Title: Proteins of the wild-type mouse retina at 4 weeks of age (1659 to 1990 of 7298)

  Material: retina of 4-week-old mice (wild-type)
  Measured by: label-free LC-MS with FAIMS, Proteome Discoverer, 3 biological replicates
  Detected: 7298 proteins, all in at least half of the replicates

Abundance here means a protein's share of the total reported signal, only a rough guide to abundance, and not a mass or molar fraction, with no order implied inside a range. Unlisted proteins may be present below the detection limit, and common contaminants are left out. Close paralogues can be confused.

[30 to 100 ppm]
gene name	description
Aacs	Acetoacetyl-CoA synthetase
Abhd6	Monoacylglycerol lipase ABHD6
Acadsb	Short/branched chain specific acyl-CoA dehydrogenase, mitochondrial
Acox1	Peroxisomal acyl-coenzyme A oxidase 1
Ado	2-aminoethanethiol dioxygenase
Agap3	Arf-GAP with GTPase, ANK repeat and PH domain-containing protein 3
Agpat5	1-acyl-sn-glycerol-3-phosphate acyltransferase epsilon
Ahi1	Jouberin
Ak3	GTP:AMP phosphotransferase AK3, mitochondrial
Akt1	RAC-alpha serine/threonine-protein kinase
Alad	Delta-aminolevulinic acid dehydratase
Alg10b	Dol-P-Glc:Glc(2)Man(9)GlcNAc(2)-PP-Dol alpha-1,2-glucosyltransferase
Ankfy1	Rabankyrin-5
Ankrd33b	Ankyrin repeat domain-containing protein 33B
Ano10	Anoctamin-10
Anp32b	Acidic leucine-rich nuclear phosphoprotein 32 family member B
Apaf1	Apoptotic protease-activating factor 1
Aqp1	Aquaporin-1
Aqp4	Aquaporin-4
Arfgef3	Brefeldin A-inhibited guanine nucleotide-exchange protein 3
Arhgap10	Rho GTPase-activating protein 10
Arhgap44	Rho GTPase-activating protein 44
Arih2	E3 ubiquitin-protein ligase ARIH2
Arpc3	Actin-related protein 2/3 complex subunit 3
Aspscr1	Tether containing UBX domain for GLUT4
Atg2b	Autophagy-related protein 2 homolog B
Bbs4	BBSome complex member BBS4
Bbs5	BBSome complex member BBS5
Bcap31	B-cell receptor-associated protein 31
Braf	Serine/threonine-protein kinase B-raf
Calb1	Calbindin
Camk2a	Calcium/calmodulin-dependent protein kinase type II subunit alpha
Camk4	Calcium/calmodulin-dependent protein kinase type IV
Cand2	Cullin-associated NEDD8-dissociated protein 2
Cdkn2aip	CDKN2A-interacting protein
Chchd3	MICOS complex subunit Mic19
Chkb	Choline/ethanolamine kinase
Chmp2a	Charged multivesicular body protein 2a
Cmpk2	UMP-CMP kinase 2, mitochondrial
Cnn3	Calponin-3
Cnp	2',3'-cyclic-nucleotide 3'-phosphodiesterase
Coasy	Bifunctional coenzyme A synthase
Cog5	Conserved oligomeric Golgi complex subunit 5
Cox5b	Cytochrome c oxidase subunit 5B, mitochondrial
Cpsf1	Cleavage and polyadenylation specificity factor subunit 1
Crk	Adapter molecule crk
Crlf3	Cytokine receptor-like factor 3
Crnkl1	Crooked neck-like protein 1
Cspg5	Chondroitin sulfate proteoglycan 5
Csrp1	Cysteine and glycine-rich protein 1
Ctnnbl1	Beta-catenin-like protein 1
Ctps2	CTP synthase 2
Ctr9	RNA polymerase-associated protein CTR9 homolog
Cyfip1	Cytoplasmic FMR1-interacting protein 1
Dazap1	DAZ-associated protein 1
Dbr1	Lariat debranching enzyme
Dcaf1	DDB1- and CUL4-associated factor 1
Dcaf11	DDB1- and CUL4-associated factor 11
Dcakd	Dephospho-CoA kinase domain-containing protein
Dclk2	Serine/threonine-protein kinase DCLK2
Dhdh	Trans-1,2-dihydrobenzene-1,2-diol dehydrogenase
Dhx30	ATP-dependent RNA helicase DHX30
Diaph1	Protein diaphanous homolog 1
Dip2a	Disco-interacting protein 2 homolog A
Dmd	Dystrophin
Dnajb11	DnaJ homolog subfamily B member 11
Dock7	Dedicator of cytokinesis protein 7
Dyrk1a	Dual specificity tyrosine-phosphorylation-regulated kinase 1A
Ebp	3-beta-hydroxysteroid-Delta(8),Delta(7)-isomerase
Ehd4	EH domain-containing protein 4
Eif2a	Eukaryotic translation initiation factor 2A
Eif2ak4	eIF-2-alpha kinase GCN2
Eif2b4	Translation initiation factor eIF2B subunit delta
Eif3g	Eukaryotic translation initiation factor 3 subunit G
Eif4e	Eukaryotic translation initiation factor 4E
Eif5	Eukaryotic translation initiation factor 5
Eif6	Eukaryotic translation initiation factor 6
Elovl4	Very long chain fatty acid elongase 4
Eml2	Echinoderm microtubule-associated protein-like 2
Eml4	Echinoderm microtubule-associated protein-like 4
Enah	Protein enabled homolog
Endod1	Endonuclease domain-containing 1 protein
Ephb2	Ephrin type-B receptor 2
Epn1	Epsin-1
Erap1	Endoplasmic reticulum aminopeptidase 1
Ergic1	Endoplasmic reticulum-Golgi intermediate compartment protein 1
Ero1a	ERO1-like protein alpha
Erp29	Endoplasmic reticulum resident protein 29
Esrrb	Steroid hormone receptor ERR2
Evl	Ena/VASP-like protein
Exoc2	Exocyst complex component 2
Exoc3	Exocyst complex component 3
Exoc8	Exocyst complex component 8
Fahd2a	Oxaloacetate tautomerase Fahd2a, mitochondrial
Fam114a2	Protein FAM114A2
Fam120c	Constitutive coactivator of PPAR-gamma-like protein 2
Farp1	FERM, ARHGEF and pleckstrin domain-containing protein 1
Fbl	rRNA 2'-O-methyltransferase fibrillarin
Fbxo22	F-box only protein 22
Fermt2	Fermitin family homolog 2
Fhl1	Four and a half LIM domains protein 1
Fkbp15	FK506-binding protein 15
Fkbp2	Peptidyl-prolyl cis-trans isomerase FKBP2
Flnb	Filamin-B
Fn3k	Fructosamine-3-kinase
Fnta	Protein farnesyltransferase/geranylgeranyltransferase type-1 subunit alpha
Folh1	Glutamate carboxypeptidase 2
Fscn2	Fascin-2
Fxr1	RNA-binding protein FXR1
G3bp1	Ras GTPase-activating protein-binding protein 1
Gabpa	GA-binding protein alpha chain
Gabra1	Gamma-aminobutyric acid receptor subunit alpha-1
Gatad2b	Transcriptional repressor p66-beta
Gba2	Non-lysosomal glucosylceramidase
Gcc2	GRIP and coiled-coil domain-containing protein 2
Gdap1l1	Ganglioside-induced differentiation-associated protein 1-like 1
Glb1l2	Beta-galactosidase-1-like protein 2
Glrx3	Glutaredoxin-3
Gmds	GDP-mannose 4,6 dehydratase
Gna11	Guanine nucleotide-binding protein subunit alpha-11
Golga2	Golgin subfamily A member 2
Gpsm1	G-protein-signaling modulator 1
Grip1	Glutamate receptor-interacting protein 1
Grk2	Beta-adrenergic receptor kinase 1
Gstt1	Glutathione S-transferase theta-1
Gtf2f2	General transcription factor IIF subunit 2
Gtf3c2	General transcription factor 3C polypeptide 2
Gtf3c5	General transcription factor 3C polypeptide 5
Hdac5	Histone deacetylase 5
Hras	GTPase HRas
Ilkap	Integrin-linked kinase-associated serine/threonine phosphatase 2C
Impact	Protein IMPACT
Inpp4b	Type II inositol 3,4-bisphosphate 4-phosphatase
Ipo11	Importin-11
Ipo4	Importin-4
Isoc1	Isochorismatase domain-containing protein 1
Itgav	Integrin alpha-V
Ivd	Isovaleryl-CoA dehydrogenase, mitochondrial
Klc4	Kinesin light chain 4
Kmt2d	Histone-lysine N-methyltransferase 2D
Kpna4	Importin subunit alpha-3
Kpna6	Importin subunit alpha-7
Kyat1	Kynurenine--oxoglutarate transaminase 1
L1cam	Neural cell adhesion molecule L1
Lancl1	Glutathione S-transferase LANCL1
Lcmt2	tRNA wybutosine-synthesizing protein 4
Lgalsl	Galectin-related protein
Llgl1	Lethal(2) giant larvae protein homolog 1
Lpcat2	Lysophosphatidylcholine acyltransferase 2
Lpgat1	Acyl-CoA:lysophosphatidylglycerol acyltransferase 1
Lpin1	Phosphatidate phosphatase LPIN1
Lyar	Cell growth-regulating nucleolar protein
Lypla2	Acyl-protein thioesterase 2
Mab21l1	Putative nucleotidyltransferase MAB21L1
Man2a2	Alpha-mannosidase 2x
Maoa	Amine oxidase [flavin-containing] A
Map2k6	Dual specificity mitogen-activated protein kinase kinase 6
Map7d1	MAP7 domain-containing protein 1
Mapk10	Mitogen-activated protein kinase 10
Mapk8ip3	C-Jun-amino-terminal kinase-interacting protein 3
Mettl16	RNA N(6)-adenosine-methyltransferase METTL16
Mia2	Melanoma inhibitory activity protein 2
Micu3	Calcium uptake protein 3, mitochondrial
Mms19	MMS19 nucleotide excision repair protein homolog
Mmut	Methylmalonyl-CoA mutase, mitochondrial
Mtmr1	Phosphatidylinositol-3-phosphate phosphatase MTMR1
Mtnd1	NADH-ubiquinone oxidoreductase chain 1
Mtss2	Protein MTSS 2
Myo5b	Unconventional myosin-Vb
Napa	Alpha-soluble NSF attachment protein
Ndufa11	NADH dehydrogenase [ubiquinone] 1 alpha subcomplex subunit 11
Ndufa3	NADH dehydrogenase [ubiquinone] 1 alpha subcomplex subunit 3
Ndufa6	NADH dehydrogenase [ubiquinone] 1 alpha subcomplex subunit 6
Ndufb10	NADH dehydrogenase [ubiquinone] 1 beta subcomplex subunit 10
Ndufb7	NADH dehydrogenase [ubiquinone] 1 beta subcomplex subunit 7
Ndufc2	NADH dehydrogenase [ubiquinone] 1 subunit C2
Ndufs5	NADH dehydrogenase [ubiquinone] iron-sulfur protein 5
Ndufs8	NADH dehydrogenase [ubiquinone] iron-sulfur protein 8, mitochondrial
Nebl	LIM zinc-binding domain-containing Nebulette
Neo1	Neogenin
Npepl1	Probable aminopeptidase NPEPL1
Npl	N-acetylneuraminate lyase
Nt5e	5'-nucleotidase
Ocrl	Inositol polyphosphate 5-phosphatase OCRL
Ogfr	Opioid growth factor receptor
Osbpl1a	Oxysterol-binding protein-related protein 1
Osbpl8	Oxysterol-binding protein-related protein 8
Osbpl9	Oxysterol-binding protein-related protein 9
Pacs2	Phosphofurin acidic cluster sorting protein 2
Paxbp1	PAX3- and PAX7-binding protein 1
Pbrm1	Protein polybromo-1
Pcyt2	Ethanolamine-phosphate cytidylyltransferase
Pde6d	Retinal rod rhodopsin-sensitive cGMP 3',5'-cyclic phosphodiesterase subunit delta
Pdpk1	3-phosphoinositide-dependent protein kinase 1
Pes1	Pescadillo homolog
Pex1	Peroxisomal ATPase PEX1
Pgs1	CDP-diacylglycerol--glycerol-3-phosphate 3-phosphatidyltransferase, mitochondrial
Pigs	GPI-anchor transamidase component PIGS
Pitpnb	Phosphatidylinositol transfer protein beta isoform
Plcd1	1-phosphatidylinositol 4,5-bisphosphate phosphodiesterase delta-1
Plekho2	Pleckstrin homology domain-containing family O member 2
Plxnb1	Plexin-B1
Pmpca	Mitochondrial-processing peptidase subunit alpha
Pnkp	Bifunctional polynucleotide phosphatase/kinase
Pnpla8	Calcium-independent phospholipase A2-gamma
Pnpt1	Polyribonucleotide nucleotidyltransferase 1, mitochondrial
Ppp1r21	Protein phosphatase 1 regulatory subunit 21
Ppp3cc	Serine/threonine-protein phosphatase 2B catalytic subunit gamma isoform
Ppp6r2	Serine/threonine-protein phosphatase 6 regulatory subunit 2
Preb	Guanine nucleotide-exchange factor SEC12
Prkaa1	5'-AMP-activated protein kinase catalytic subunit alpha-1
Prpf38b	Pre-mRNA-splicing factor 38B
Prpf39	Pre-mRNA-processing factor 39
Prune1	Exopolyphosphatase PRUNE1
Psmd4	26S proteasome non-ATPase regulatory subunit 4
Ptges3	Prostaglandin E synthase 3
Ptpn2	Tyrosine-protein phosphatase non-receptor type 2
Ptprz1	Receptor-type tyrosine-protein phosphatase zeta
Pum1	Pumilio homolog 1
Rab21	Ras-related protein Rab-21
Rab39b	Ras-related protein Rab-39B
Rab5c	Ras-related protein Rab-5C
Rabl6	Rab-like protein 6
Rad21	Double-strand-break repair protein rad21 homolog
Rala	Ras-related protein Ral-A
Ralgapa1	Ral GTPase-activating protein subunit alpha-1
Rap1gap2	Rap1 GTPase-activating protein 2
Rars2	Probable arginine--tRNA ligase, mitochondrial
Rbbp5	Retinoblastoma-binding protein 5
Rbm10	RNA-binding protein 10
Reep5	Receptor expression-enhancing protein 5
Rer1	Protein RER1
Rp1l1	Retinitis pigmentosa 1-like 1 protein
Rpl11	Large ribosomal subunit protein uL5
Rpl12	Large ribosomal subunit protein uL11
Rpl17	Large ribosomal subunit protein uL22
Rpl30	Large ribosomal subunit protein eL30
Rpl31	Large ribosomal subunit protein eL31
Rpl9	Large ribosomal subunit protein uL6
Rps10	Small ribosomal subunit protein eS10
Rps19	Small ribosomal subunit protein eS19
Rps20	Small ribosomal subunit protein uS10
Rps23	Small ribosomal subunit protein uS12
Rsl1d1	Ribosomal L1 domain-containing protein 1
Rufy1	RUN and FYVE domain-containing protein 1
Scaf8	SR-related and CTD-associated factor 8
Scp2	Sterol carrier protein 2
Sec24a	Protein transport protein Sec24A
Sec61a1	Protein transport protein Sec61 subunit alpha isoform 1
Septin6	Septin-6
Septin9	Septin-9
Serpina1d	Alpha-1-antitrypsin 1-4
Setd3	Actin-histidine N-methyltransferase
Sh3glb2	Endophilin-B2
Sik3	Serine/threonine-protein kinase SIK3
Sirt2	NAD-dependent protein deacetylase sirtuin-2
Slc16a3	Monocarboxylate transporter 4
Slc25a10	Mitochondrial dicarboxylate carrier
Slc25a33	Solute carrier family 25 member 33
Slc39a7	Zinc transporter SLC39A7
Slc4a3	Anion exchange protein 3
Slc8a3	Sodium/calcium exchanger 3
Smarca5	SWI/SNF-related matrix-associated actin-dependent regulator of chromatin subfamily A member 5
Sms	Spermine synthase
Snrpb2	U2 small nuclear ribonucleoprotein B''
Snrpd1	Small nuclear ribonucleoprotein Sm D1
Snrpd3	Small nuclear ribonucleoprotein Sm D3
Sorcs2	VPS10 domain-containing receptor SorCS2
Sord	Sorbitol dehydrogenase
Spg7	Mitochondrial inner membrane m-AAA protease component paraplegin
Srgap2	SLIT-ROBO Rho GTPase-activating protein 2
St13	Hsc70-interacting protein
Stat3	Signal transducer and activator of transcription 3
Stim1	Stromal interaction molecule 1
Stk38l	Serine/threonine-protein kinase 38-like
Stoml2	Stomatin-like protein 2, mitochondrial
Strbp	Spermatid perinuclear RNA-binding protein
Strip1	Striatin-interacting protein 1
Strn	Striatin
Strn3	Striatin-3
Stt3a	Dolichyl-diphosphooligosaccharide--protein glycosyltransferase subunit STT3A
Stx12	Syntaxin-12
Stxbp2	Syntaxin-binding protein 2
Sugt1	Protein SGT1 homolog
Syn3	Synapsin-3
Syt5	Synaptotagmin-5
Tagln3	Transgelin-3
Tanc1	Protein TANC1
Tbl1xr1	F-box-like/WD repeat-containing protein TBL1XR1
Tert	Telomerase reverse transcriptase
Tfip11	Tuftelin-interacting protein 11
Tgoln1	Trans-Golgi network integral membrane protein 1
Them6	Protein THEM6
Thrap3	Thyroid hormone receptor-associated protein 3
Thyn1	Thymocyte nuclear protein 1
Tlcd3b	Ceramide synthase
Tmed4	Transmembrane emp24 domain-containing protein 4
Tmed9	Transmembrane emp24 domain-containing protein 9
Tmx4	Thioredoxin-related transmembrane protein 4
Tnpo2	Transportin-2
Tnpo3	Transportin-3
Tns3	Tensin-3
Tppp	Tubulin polymerization-promoting protein
Trrap	Transformation/transcription domain-associated protein
Ttc21b	Tetratricopeptide repeat protein 21B
Ttc8	Tetratricopeptide repeat protein 8
U2af1	Splicing factor U2AF 35 kDa subunit
Ube2d2	Ubiquitin-conjugating enzyme E2 D2
Ube2z	Ubiquitin-conjugating enzyme E2 Z
Ubr1	E3 ubiquitin-protein ligase UBR1
Ugp2	UTP--glucose-1-phosphate uridylyltransferase
Umps	Uridine 5'-monophosphate synthase
Usp11	Ubiquitin carboxyl-terminal hydrolase 11
Usp15	Ubiquitin carboxyl-terminal hydrolase 15
Usp34	Ubiquitin carboxyl-terminal hydrolase 34
Vim	Vimentin
Vps16	Vacuolar protein sorting-associated protein 16 homolog
Vps26a	Vacuolar protein sorting-associated protein 26A
Vps33b	Vacuolar protein sorting-associated protein 33B
Vps35l	VPS35 endosomal protein-sorting factor-like
Vps36	Vacuolar protein-sorting-associated protein 36
Vps4a	Vacuolar protein sorting-associated protein 4A
Vps52	Vacuolar protein sorting-associated protein 52 homolog
Wdcp	WD repeat and coiled-coil-containing protein
Wdr11	WD repeat-containing protein 11
Wdr13	WD repeat-containing protein 13
Wdr44	WD repeat-containing protein 44
Wfs1	Wolframin
Xab2	Pre-mRNA-splicing factor SYF1
Ybx3	Y-box-binding protein 3
Yy1	Transcriptional repressor protein YY1
Zdhhc17	Palmitoyltransferase ZDHHC17